**PP_0837, Regulator of flagellation, Pseudomonas putida [Q88PL3]**

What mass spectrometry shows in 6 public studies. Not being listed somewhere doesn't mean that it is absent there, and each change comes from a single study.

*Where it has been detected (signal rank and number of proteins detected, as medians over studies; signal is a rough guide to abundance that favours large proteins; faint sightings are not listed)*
* cultured cells: no. 810 of 1800 (6 studies, 530 to 1300)

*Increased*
* 24 h vs 8 h in deepwell plates [Pseudomonas putida KT2440 engineered strain 2595]: 3.6-fold (n=3)
* 48 h vs 8 h in deepwell plates [Pseudomonas putida KT2440 engineered strain 2595]: 2.6-fold (n=3)
* 24 h vs 8 h in tubes [Pseudomonas putida KT2440 engineered strain 2595]: 1.8-fold (n=3)
* 48 h vs 8 h in tubes [Pseudomonas putida KT2440 engineered strain 2595]: 3.4-fold (n=3)

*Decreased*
* CRISPRi of PP_0812, PP_0815 vs control strain [Pseudomonas putida KT2440 isoprenol-producing CRISPRi strains]: 1.7-fold (n=3)
* CRISPRi of PP_0812, PP_1769 vs control strain [Pseudomonas putida KT2440 isoprenol-producing CRISPRi strains]: 1.9-fold (n=3)
* CRISPRi of PP_0812, PP_4189 vs control strain [Pseudomonas putida KT2440 isoprenol-producing CRISPRi strains]: 2.4-fold (n=3)
* CRISPRi of PP_0813, PP_0814, PP_1769 vs control strain [Pseudomonas putida KT2440 isoprenol-producing CRISPRi strains]: 2-fold (n=3); this study has 2 more such comparisons